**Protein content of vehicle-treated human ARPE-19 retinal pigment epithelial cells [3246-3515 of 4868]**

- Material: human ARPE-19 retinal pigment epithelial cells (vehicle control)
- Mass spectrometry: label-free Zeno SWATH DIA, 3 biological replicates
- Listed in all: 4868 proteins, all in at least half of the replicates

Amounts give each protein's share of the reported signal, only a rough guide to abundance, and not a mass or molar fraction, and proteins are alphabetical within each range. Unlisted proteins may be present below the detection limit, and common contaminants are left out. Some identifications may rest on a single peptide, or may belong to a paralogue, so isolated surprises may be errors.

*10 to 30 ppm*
- ABCB7 – Iron-sulfur clusters transporter ABCB7, mitochondrial
- ACADSB – Short/branched chain specific acyl-CoA dehydrogenase, mitochondrial
- ADNP – Activity-dependent neuroprotector homeobox protein
- AFAP1 – Actin filament-associated protein 1
- AGPAT5 – 1-acyl-sn-glycerol-3-phosphate acyltransferase epsilon
- ANAPC4 – Anaphase-promoting complex subunit 4
- ANKLE2 – Ankyrin repeat and LEM domain-containing protein 2
- ARID1A – AT-rich interactive domain-containing protein 1A
- ARMC1 – Armadillo repeat-containing protein 1
- ARMC8 – Armadillo repeat-containing protein 8
- ARRDC1 – Arrestin domain-containing protein 1
- ASAP1 – Arf-GAP with SH3 domain, ANK repeat and PH domain-containing protein 1
- ASF1A – Histone chaperone ASF1A
- ATE1 – Arginyl-tRNA--protein transferase 1
- B3GLCT – Beta-1,3-glucosyltransferase
- BCAM – Basal cell adhesion molecule
- BCR – Breakpoint cluster region protein
- BECN1 – Beclin-1
- BLOC1S1 – Biogenesis of lysosome-related organelles complex 1 subunit 1
- BPHL – Serine hydrolase BPHL
- BTF3L4 – Transcription factor BTF3 homolog 4
- C11orf98 – Uncharacterized protein C11orf98
- CARMIL1 – F-actin-uncapping protein LRRC16A
- CCDC86 – Coiled-coil domain-containing protein 86
- CCNY – Cyclin-Y
- CD82 – CD82 antigen
- CD9 – CD9 antigen
- CDC23 – Cell division cycle protein 23 homolog
- CDC27 – Cell division cycle protein 27 homolog
- CDK2 – Cyclin-dependent kinase 2
- CDK3 – Cyclin-dependent kinase 3
- CDKN2B – Cyclin-dependent kinase 4 inhibitor B
- CERT1 – Ceramide transfer protein
- CGGBP1 – CGG triplet repeat-binding protein 1
- CHCHD1 – Small ribosomal subunit protein mS37
- CHD3 – Chromodomain-helicase-DNA-binding protein 3
- CISD1 – CDGSH iron-sulfur domain-containing protein 1
- CKS1B – Cyclin-dependent kinases regulatory subunit 1
- CLASP2 – CLIP-associating protein 2
- CLPB – Mitochondrial disaggregase
- CLPX – ATP-dependent clpX-like chaperone, mitochondrial
- CNOT7 – CCR4-NOT transcription complex subunit 7
- CNOT9 – CCR4-NOT transcription complex subunit 9
- COA3 – Cytochrome c oxidase assembly factor 3 homolog, mitochondrial
- COG2 – Conserved oligomeric Golgi complex subunit 2
- COG4 – Conserved oligomeric Golgi complex subunit 4
- COPS7B – COP9 signalosome complex subunit 7b
- CPSF2 – Cleavage and polyadenylation specificity factor subunit 2
- CPVL – Probable serine carboxypeptidase CPVL
- CSNK1E – Casein kinase I isoform epsilon
- CUTC – Copper homeostasis protein cutC homolog
- CYLD – Ubiquitin carboxyl-terminal hydrolase CYLD
- DAGLB – Diacylglycerol lipase-beta
- DARS2 – Aspartate--tRNA ligase, mitochondrial
- DDX41 – Probable ATP-dependent RNA helicase DDX41
- DECR2 – Peroxisomal 2,4-dienoyl-CoA reductase [(3E)-enoyl-CoA-producing]
- DEGS1 – Sphingolipid delta(4)-desaturase DES1
- DIAPH3 – Protein diaphanous homolog 3
- DIDO1 – Death-inducer obliterator 1
- DIP2B – Disco-interacting protein 2 homolog B
- DNAAF10 – Dynein axonemal assembly factor 10
- DNAJB3 – DnaJ homolog subfamily B member 3
- DNTTIP2 – Deoxynucleotidyltransferase terminal-interacting protein 2
- DOCK1 – Dedicator of cytokinesis protein 1
- DYNLT3 – Dynein light chain Tctex-type 3
- ELOVL1 – Very long chain fatty acid elongase 1
- EMC2 – ER membrane protein complex subunit 2
- EMC6 – ER membrane protein complex subunit 6
- EML3 – Echinoderm microtubule-associated protein-like 3
- ERCC2 – General transcription and DNA repair factor IIH helicase subunit XPD
- ERI1 – 3'-5' exoribonuclease 1
- FAM107B – Protein FAM107B
- FAM114A2 – Protein FAM114A2
- FRYL – Protein furry homolog-like
- FUNDC2 – FUN14 domain-containing protein 2
- GIT1 – ARF GTPase-activating protein GIT1
- GPC1 – Glypican-1
- GRIPAP1 – GRIP1-associated protein 1
- GTF2A2 – Transcription initiation factor IIA subunit 2
- GTF3C3 – General transcription factor 3C polypeptide 3
- HAX1 – HCLS1-associated protein X-1
- HDDC2 – 5'-deoxynucleotidase HDDC2
- HINT2 – Adenosine 5'-monophosphoramidase HINT2
- HOOK3 – Protein Hook homolog 3
- HSPA2 – Heat shock-related 70 kDa protein 2
- IL1RAP – Interleukin-1 receptor accessory protein
- IMP3 – U3 small nucleolar ribonucleoprotein protein IMP3
- IRF3 – Interferon regulatory factor 3
- KCT2 – Keratinocyte-associated transmembrane protein 2
- KCTD5 – BTB/POZ domain-containing protein KCTD5
- KDELR2 – ER lumen protein-retaining receptor 2
- KIAA1143 – Uncharacterized protein KIAA1143
- KIF13A – Kinesin-like protein KIF13A
- KIF1B – Kinesin-like protein KIF1B
- KIF2C – Kinesin-like protein KIF2C
- KRR1 – KRR1 small subunit processome component homolog
- LDLR – Low-density lipoprotein receptor
- LEO1 – RNA polymerase-associated protein LEO1
- LIMD1 – LIM domain-containing protein 1
- LLGL1 – Lethal(2) giant larvae protein homolog 1
- LLPH – Protein LLP homolog
- LPCAT1 – Lysophosphatidylcholine acyltransferase 1
- LRP10 – Low-density lipoprotein receptor-related protein 10
- LSG1 – Large subunit GTPase 1 homolog
- LSM12 – Protein LSM12
- MAD1L1 – Mitotic spindle assembly checkpoint protein MAD1
- MAK16 – Protein MAK16 homolog
- MAP2K4 – Dual specificity mitogen-activated protein kinase kinase 4
- MATK – Megakaryocyte-associated tyrosine-protein kinase
- MECR – Enoyl-[acyl-carrier-protein] reductase, mitochondrial
- MFGE8 – Lactadherin
- MGAT2 – Alpha-1,6-mannosyl-glycoprotein 2-beta-N-acetylglucosaminyltransferase
- Mgu – Uroporphyrinogen-III synthase
- MIEN1 – Migration and invasion enhancer 1
- MINPP1 – Multiple inositol polyphosphate phosphatase 1
- MKRN2 – E3 ubiquitin-protein ligase makorin-2
- MLH1 – DNA mismatch repair protein Mlh1
- MMGT1 – ER membrane protein complex subunit 5
- MON2 – Protein MON2 homolog
- MRPL2 – Large ribosomal subunit protein uL2m
- MRPL46 – Large ribosomal subunit protein mL46
- MRPS18B – Small ribosomal subunit protein mS40
- MRPS35 – Small ribosomal subunit protein mS35
- MRPS9 – Small ribosomal subunit protein uS9m
- MRTFA – Myocardin-related transcription factor A
- MYCBP – c-Myc-binding protein
- MYO1D – Unconventional myosin-Id
- NAA16 – N-alpha-acetyltransferase 16, NatA auxiliary subunit
- NACC1 – Nucleus accumbens-associated protein 1
- NBN – Nibrin
- NCAPG – Condensin complex subunit 3
- NCAPH – Condensin complex subunit 2
- NDE1 – Nuclear distribution protein nudE homolog 1
- NDUFA7 – NADH dehydrogenase [ubiquinone] 1 alpha subcomplex subunit 7
- NDUFAF2 – NADH dehydrogenase [ubiquinone] 1 alpha subcomplex assembly factor 2
- NDUFB5 – NADH dehydrogenase [ubiquinone] 1 beta subcomplex subunit 5, mitochondrial
- NDUFS6 – NADH dehydrogenase [ubiquinone] iron-sulfur protein 6, mitochondrial
- NELFCD – Negative elongation factor C/D
- NEU1 – Sialidase-1
- NFU1 – NFU1 iron-sulfur cluster scaffold homolog, mitochondrial
- NME7 – Nucleoside diphosphate kinase homolog 7
- NOB1 – RNA-binding protein NOB1
- NOL6 – Nucleolar protein 6
- NOP53 – Ribosome biogenesis protein NOP53
- NR3C1 – Glucocorticoid receptor
- NUDT3 – Diphosphoinositol polyphosphate phosphohydrolase 1
- NUP35 – Nucleoporin NUP35
- OCRL – Inositol polyphosphate 5-phosphatase OCRL
- OPLAH – 5-oxoprolinase
- OSBPL6 – Oxysterol-binding protein-related protein 6
- OSTM1 – Osteopetrosis-associated transmembrane protein 1
- PAAF1 – Proteasomal ATPase-associated factor 1
- PAF1 – RNA polymerase II-associated factor 1 homolog
- PANK4 – 4'-phosphopantetheine phosphatase
- PARD6A – Partitioning defective 6 homolog alpha
- PBK – Lymphokine-activated killer T-cell-originated protein kinase
- PFDN4 – Prefoldin subunit 4
- PFDN5 – Prefoldin subunit 5
- PIGT – GPI-anchor transamidase component PIGT
- PIP5K1C – Phosphatidylinositol 4-phosphate 5-kinase type-1 gamma
- PLEKHA2 – Pleckstrin homology domain-containing family A member 2
- PLEKHA5 – Pleckstrin homology domain-containing family A member 5
- PLSCR1 – Phospholipid scramblase 1
- POLD1 – DNA polymerase delta catalytic subunit
- POLDIP2 – Polymerase delta-interacting protein 2
- POLR1A – DNA-directed RNA polymerase I subunit RPA1
- POLR1B – DNA-directed RNA polymerase I subunit RPA2
- POLR2G – DNA-directed RNA polymerase II subunit RPB7
- POLR2J3 – DNA-directed RNA polymerase II subunit RPB11-b2
- POP1 – Ribonucleases P/MRP protein subunit POP1
- PPAN – Suppressor of SWI4 1 homolog
- PPFIA1 – Liprin-alpha-1
- PPP1R11 – E3 ubiquitin-protein ligase PPP1R11
- PPP1R2B – Protein phosphatase inhibitor 2 family member B
- PPP6R1 – Serine/threonine-protein phosphatase 6 regulatory subunit 1
- PREPL – Prolyl endopeptidase-like
- PRRC2A – Protein PRRC2A
- PSMG3 – Proteasome assembly chaperone 3
- PTGES2 – Prostaglandin E synthase 2
- PTPRF – Receptor-type tyrosine-protein phosphatase F
- PTPRJ – Receptor-type tyrosine-protein phosphatase eta
- PYM1 – Partner of Y14 and mago
- QTRT1 – Queuine tRNA-ribosyltransferase catalytic subunit 1
- RAB27A – Ras-related protein Rab-27A
- RAB4B – Ras-related protein Rab-4B
- RAB9A – Ras-related protein Rab-9A
- RABAC1 – Prenylated Rab acceptor protein 1
- RBM22 – Pre-mRNA-splicing factor RBM22
- RBM27 – RNA-binding protein 27
- RBM4B – RNA-binding protein 4B
- RDH13 – Retinol dehydrogenase 13
- RETSAT – All-trans-retinol 13,14-reductase
- RFC1 – Replication factor C subunit 1
- RFT1 – Man(5)GlcNAc(2)-PP-dolichol translocation protein RFT1
- RGS10 – Regulator of G-protein signaling 10
- RIC1 – Guanine nucleotide exchange factor subunit RIC1
- RND3 – Rho-related GTP-binding protein RhoE
- RNF2 – E3 ubiquitin-protein ligase RING2
- RNF20 – E3 ubiquitin-protein ligase BRE1A
- RWDD1 – RWD domain-containing protein 1
- SAP30BP – SAP30-binding protein
- SCD – Stearoyl-CoA desaturase
- SCLY – Selenocysteine lyase
- SDCBP – Syntenin-1
- SELENBP1 – Methanethiol oxidase
- SELENOH – Selenoprotein H
- SETD3 – Actin-histidine N-methyltransferase
- SGTB – Small glutamine-rich tetratricopeptide repeat-containing protein beta
- SHPK – Sedoheptulokinase
- SIL1 – Nucleotide exchange factor SIL1
- SLAIN2 – SLAIN motif-containing protein 2
- SLC30A7 – Zinc transporter 7
- SMAP2 – Stromal membrane-associated protein 2
- SMARCD2 – SWI/SNF-related matrix-associated actin-dependent regulator of chromatin subfamily D member 2
- SMG6 – Telomerase-binding protein EST1A
- SMPD4 – Sphingomyelin phosphodiesterase 4
- SMYD3 – Histone-lysine N-methyltransferase SMYD3
- SNAPIN – SNARE-associated protein Snapin
- SNX15 – Sorting nexin-15
- SNX33 – Sorting nexin-33
- SPG7 – Mitochondrial inner membrane m-AAA protease component paraplegin
- SPN – Leukosialin
- SQLE – Squalene monooxygenase
- SRPK2 – SRSF protein kinase 2
- STK4 – Serine/threonine-protein kinase 4
- STRN3 – Striatin-3
- SURF6 – Surfeit locus protein 6
- TACO1 – Translational activator of cytochrome c oxidase 1
- TBK1 – Serine/threonine-protein kinase TBK1
- TBL1X – F-box-like/WD repeat-containing protein TBL1X
- TBL3 – Transducin beta-like protein 3
- TERF2IP – Telomeric repeat-binding factor 2-interacting protein 1
- TEX10 – Testis-expressed protein 10
- TEX2 – Testis-expressed protein 2
- TFEB – Transcription factor EB
- TIMM23B – Mitochondrial import inner membrane translocase subunit Tim23B
- TLE4 – Transducin-like enhancer protein 4
- TMEM11 – Transmembrane protein 11, mitochondrial
- TMEM230 – Transmembrane protein 230
- TMEM245 – Transmembrane protein 245
- TMSB10 – Thymosin beta-10
- TMSB4X – Thymosin beta-4
- TMX4 – Thioredoxin-related transmembrane protein 4
- TNFAIP2 – Tumor necrosis factor alpha-induced protein 2
- TNPO2 – Transportin-2
- TRAPPC13 – Trafficking protein particle complex subunit 13
- TRIM16 – Tripartite motif-containing protein 16
- TSPAN14 – Tetraspanin-14
- TTC4 – Tetratricopeptide repeat protein 4
- TXNRD2 – Thioredoxin reductase 2, mitochondrial
- UAP1L1 – UDP-N-acetylhexosamine pyrophosphorylase-like protein 1
- UBE2G2 – Ubiquitin-conjugating enzyme E2 G2
- UBE3C – Ubiquitin-protein ligase E3C
- UCK2 – Uridine-cytidine kinase 2
- UPF2 – Regulator of nonsense transcripts 2
- USP24 – Ubiquitin carboxyl-terminal hydrolase 24
- USP48 – Ubiquitin carboxyl-terminal hydrolase 48
- UTP4 – U3 small nucleolar RNA-associated protein 4 homolog
- VAV2 – Guanine nucleotide exchange factor VAV2
- VPS36 – Vacuolar protein-sorting-associated protein 36
- VPS52 – Vacuolar protein sorting-associated protein 52 homolog
- WASH6P – WAS protein family homolog 6
- WASHC4 – WASH complex subunit 4
- WDR13 – WD repeat-containing protein 13
- WRNIP1 – ATPase WRNIP1
- YARS2 – Tyrosine--tRNA ligase, mitochondrial
- YIPF5 – Protein YIPF5
- YTHDF1 – YTH domain-containing family protein 1
- YY1 – Transcriptional repressor protein YY1
- ZNF598 – E3 ubiquitin-protein ligase ZNF598